Sus scrofa succinate--CoA ligase (XP_020921244.1)

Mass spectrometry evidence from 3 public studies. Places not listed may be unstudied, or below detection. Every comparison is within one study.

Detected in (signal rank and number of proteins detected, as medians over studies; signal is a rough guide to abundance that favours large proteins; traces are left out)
• heart  no. 160 of 1300 (2 studies, 130 to 190)
• skeletal muscle (upper arm)  no. 180 of 1600 (1 study)
• skeletal muscle (thigh)  no. 190 of 1700 (1 study)
• skeletal muscle  no. 220 of 1800 (2 studies, 180 to 270)
• triceps brachii muscle  no. 170 of 950 (1 study)
• biceps femoris muscle  no. 180 of 910 (1 study)
• muscle satellite cells  no. 1400 of 2700 (1 study)

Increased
• differentiated vs proliferating, DMD — satellite cells isolated from skeletal muscle of 3-day-old pigs and expanded in culture — 1.5-fold (n=4)

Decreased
• DMD exon 52 deletion vs wild type, younger than 1 week — skeletal muscle of domestic pigs — 2.6-fold (n=4)